HPN – Serine protease hepsin in Homo sapiens

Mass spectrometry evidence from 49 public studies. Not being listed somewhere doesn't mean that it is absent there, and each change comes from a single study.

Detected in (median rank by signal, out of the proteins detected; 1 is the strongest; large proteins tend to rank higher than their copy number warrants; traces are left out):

* bile [#440 of 2000 (2 studies, 260 to 610)]
* urine [#1200 of 2100 (4 studies, 910 to 1500)]
* kidney [#2800 of 6400 (1 study)]
* primary hepatocytes [#2700 of 5400 (2 studies, 2200 to 3300)]
* hepatocytes [#2600 of 4800 (4 studies, 1600 to 2900)]
* VL-17A cells [#3100 of 6100 (1 study)]
* Caco-2 cells [#3000 of 5200 (1 study)]
* HepG2 cells [#3700 of 7500 (8 studies, middle half 2700 to 4400)]
* Hep3B2.1-7 cells [#3700 of 6600 (1 study)]
* liver [#3400 of 5200 (8 studies, middle half 2700 to 3900)]
* A375 cells [#3800 of 5500 (1 study)]
* LNCaP cells [#5600 of 8800 (1 study)]
* MCF7 cells [#5900 of 8900 (1 study)]
* Huh7 cells [#7100 of 11000 (1 study)]

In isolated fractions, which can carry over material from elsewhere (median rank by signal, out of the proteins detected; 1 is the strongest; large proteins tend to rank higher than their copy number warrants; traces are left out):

* urine, extracellular vesicles [#280 of 1100 (3 studies, 250 to 280)]

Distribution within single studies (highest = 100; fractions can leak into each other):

* hepatocytes 100, Kupffer cells 1

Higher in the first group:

* 10 mM FAC vs untreated, in human Huh7 hepatoma cells: 3.2-fold (n=4)
* 10 mM FAC with copper vs untreated, in human Huh7 hepatoma cells: 2.9-fold (n=4)
* induced hepatocytes vs iPSCs, both control, in induced hepatocytes differentiated from human iPSCs in culture vs human induced pluripotent stem cells: quantified only in iHep control (n=5)
* day 11 of differentiation vs day 0 iPSCs, in human Ff-I01 iPSCs differentiated into hepatocyte-like cells in 2D culture: 5.8-fold (n=3)
* day 13 of differentiation vs day 0 iPSCs, in human Ff-I01 iPSCs differentiated into hepatocyte-like cells in 2D culture: 13-fold (n=3)
* day 17 of differentiation vs day 0 iPSCs, in human Ff-I01 iPSCs differentiated into hepatocyte-like cells in 2D culture: 21-fold (n=2)
* day 21 of differentiation vs day 0 iPSCs, in human Ff-I01 iPSCs differentiated into hepatocyte-like cells in 2D culture: 7.4-fold (n=3)
* 10 nM R1881 vs ethanol vehicle, in human LNCaP cells grown in charcoal-stripped serum medium: 1.5-fold (n=3)
* recipients 4 weeks after transplantation vs donors before transplantation, in urine of people in living kidney transplantation: 1.8-fold (n=23)
* recipients 1 year after transplantation vs donors before transplantation, in urine of people in living kidney transplantation: 1.6-fold (n=4)

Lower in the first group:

* term vs second trimester gestation, in extracellular vesicles isolated from human amniotic fluid: 3.1-fold (n=6)
* diclofenac plus interleukin-6 vs interleukin-6 alone, in human HepG2 hepatoma cells: 1.7-fold (n=3)
* diclofenac vs DMSO vehicle, in human HepG2 hepatoma cells: 2.1-fold (n=3)
* PRMT6 knockout vs none, both in JMJD5 knockout cells, in human HepG2 cells: 1.5-fold (n=3)
* day 60 vs day 5 of maturation, cTnC D65A mutant, in human iPSC-derived cardiomyocytes: quantified only in D65A day 5 (n=3)
* day 4 of differentiation vs day 0 iPSCs, in human Ff-I01 iPSCs differentiated into hepatocyte-like cells in 2D culture: 1.7-fold (n=2)
* lymphocyte-rich hepatocellular carcinoma vs adjacent normal tissue, in formalin-fixed paraffin-embedded liver tissue from patients with hepatocellular carcinoma: 2.7-fold (n=13)
* squamous cell carcinoma vs adenocarcinoma, in early-stage non-small cell lung cancer tumours: 1.5-fold (n=32)
* 1 nM R1881 for 14 h vs DMSO, in human VCaP prostate cancer cells after 2 days in hormone-deprived medium: 1.5-fold (n=3)

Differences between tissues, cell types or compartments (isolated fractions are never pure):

* hepatic stellate cells vs hepatocytes, in Homo sapiens: quantified only in Hepatocytes (n=3)
* liver sinusoidal endothelial cells vs hepatocytes, in Homo sapiens: quantified only in Hepatocytes (n=3)